# CELE_T02H6.1 WD_REPEATS_REGION domain-containing protein, Caenorhabditis elegans [A9D0C6]

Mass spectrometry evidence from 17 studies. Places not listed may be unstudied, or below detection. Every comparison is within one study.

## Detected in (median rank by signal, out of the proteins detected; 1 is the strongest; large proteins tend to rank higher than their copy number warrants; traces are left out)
  gonad; rank 930 of 2500 (1 study)
  young adult; rank 1600 of 5200 (2 studies, 800 to 2300)
  whole animal; rank 2200 of 5000 (3 studies, 1700 to 2500)
  whole body; rank 2300 of 5100 (4 studies, 2200 to 2800)
  larva; rank 1900 of 3300 (1 study)
  whole organism; rank 2400 of 4800 (4 studies, 1500 to 2700)

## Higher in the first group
  ncl-1 RNAi vs control RNAi at adult day 2 [whole adult Caenorhabditis elegans worms fed E. coli HT115]: 1.5x (n=5)
  ncl-1 RNAi vs control RNAi at adult day 6 [whole adult Caenorhabditis elegans worms fed E. coli HT115]: 2.1x (n=5)
  ncl-1 RNAi vs control RNAi at adult day 12 [whole adult Caenorhabditis elegans worms fed E. coli HT115]: 3x (n=5)

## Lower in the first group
  adult day 5 vs adult day 1 [single whole adult Caenorhabditis elegans worms]: 1.6x (n=11)
  day 6 vs day 0, wild type [insoluble protein aggregates from Caenorhabditis elegans]: 1.6x (n=3)
  day 5 vs day 1 of adulthood, wild type [whole adult C. elegans worms]: 1.5x (n=4)
  daf-2(e1370) vs wild type, both at day 15 of adulthood [whole adult C. elegans worms]: 2.4x (n=4)
  adult day 12 vs adult day 2, both control RNAi [whole adult Caenorhabditis elegans worms fed E. coli HT115]: 2.3x (n=5)

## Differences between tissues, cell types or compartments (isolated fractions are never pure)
  gonad vs intestine, single-worm tissue [Caenorhabditis elegans]: 21x higher (n=6)
  gonad vs intestine, tissue pooled from five worms [Caenorhabditis elegans]: 2.3x higher (n=4)